Cross-linked partners of FLAG-tagged COA7 in human cells grown on galactose

COA7 is an intermembrane-space assembly factor of cytochrome c oxidase (complex IV) that binds heme and reduces disulfide bonds in the copper chaperones SCO1 and SCO2 during formation of the CuA site in COX2. COA7-knockout human cultured cells re-expressing FLAG-tagged COA7, and wild-type control cells, were grown in galactose medium, which forces cells to rely on oxidative phosphorylation, and cross-linked with DSP before anti-FLAG pull-down.

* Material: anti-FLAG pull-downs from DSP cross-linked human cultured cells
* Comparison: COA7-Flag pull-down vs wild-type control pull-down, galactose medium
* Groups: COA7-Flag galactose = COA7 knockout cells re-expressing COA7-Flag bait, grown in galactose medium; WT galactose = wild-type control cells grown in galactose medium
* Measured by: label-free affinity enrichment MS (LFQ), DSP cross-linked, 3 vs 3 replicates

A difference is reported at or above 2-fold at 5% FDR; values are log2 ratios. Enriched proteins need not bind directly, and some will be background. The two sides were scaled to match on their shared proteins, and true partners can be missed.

Of 1303 proteins compared, 26 were enriched.

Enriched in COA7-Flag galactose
* COA7 Cytochrome c oxidase assembly factor 7 [Q96BR5]  +8.0, 3/3 agree
* OPA1 Dynamin-like GTPase OPA1, mitochondrial [O60313]  +6.2, 3/3 agree
* CLPB Mitochondrial disaggregase [Q9H078]  +3.3, 3/3 agree
* PGAM5 Serine/threonine-protein phosphatase PGAM5, mitochondrial [Q96HS1]  +3.1, 3/3 agree
* AIFM1 Apoptosis-inducing factor 1, mitochondrial [O95831]  +3.1, 3/3 agree
* AK2 Adenylate kinase 2, mitochondrial [P54819]  +3.0, 3/3 agree
* TIMM50 Mitochondrial import inner membrane translocase subunit TIM50 [Q3ZCQ8]  +2.6, 3/3 agree
* IMMT MICOS complex subunit MIC60 [Q16891]  +2.6, 3/3 agree
* CKMT1A Creatine kinase U-type, mitochondrial [P12532]  +2.4, 3/3 agree
* CYCS Cytochrome c [P99999]  +2.4, 3/3 agree
* ATAD3A ATPase family AAA domain-containing protein 3A [Q9NVI7]  +2.2, 3/3 agree
* MT-CO2 Cytochrome c oxidase subunit 2 [P00403]  +1.4, 3/3 agree
* PHB1 Prohibitin 1 [P35232]  +1.4, 3/3 agree
* SLC25A13 Electrogenic aspartate/glutamate antiporter SLC25A13, mitochondrial [Q9UJS0]  +1.2, 3/3 agree

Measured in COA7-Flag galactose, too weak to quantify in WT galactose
* ATAD3B ATPase family AAA domain-containing protein 3B [Q5T9A4]  3/3 replicates
* COA6 Cytochrome c oxidase assembly factor 6 homolog [Q5JTJ3]  3/3 replicates
* CHCHD4 Mitochondrial intermembrane space import and assembly protein 40 [Q8N4Q1]  3/3 replicates
* YME1L1 ATP-dependent zinc metalloprotease YME1L1 [Q96TA2]  3/3 replicates
* NDUFA8 NADH dehydrogenase [ubiquinone] 1 alpha subcomplex subunit 8 [P51970]  3/3 replicates
* COX17 Cytochrome c oxidase copper chaperone [Q14061]  3/3 replicates
* COA4 Cytochrome c oxidase assembly factor 4 homolog, mitochondrial [Q9NYJ1]  3/3 replicates
* CHCHD6 MICOS complex subunit MIC25 [Q9BRQ6]  3/3 replicates
* SCO2 Protein SCO2 homolog, mitochondrial [O43819]  3/3 replicates
* SSR1 Translocon-associated protein subunit alpha [P43307]  3/3 replicates
* TTC19 Tetratricopeptide repeat protein 19, mitochondrial [Q6DKK2]  3/3 replicates
* DIABLO Diablo IAP-binding mitochondrial protein [Q9NR28]  3/3 replicates

Besides the bait, the copper chaperones SCO2 and COX17, the assembly factors COA4 and COA6, and the CuA-containing subunit MT-CO2 co-purify, in line with a role for COA7 in the copper-delivery steps of complex IV assembly. CHCHD4 (MIA40), cytochrome c and MICOS components are also enriched; DSP cross-linking can capture neighbouring intermembrane-space proteins as well as direct partners.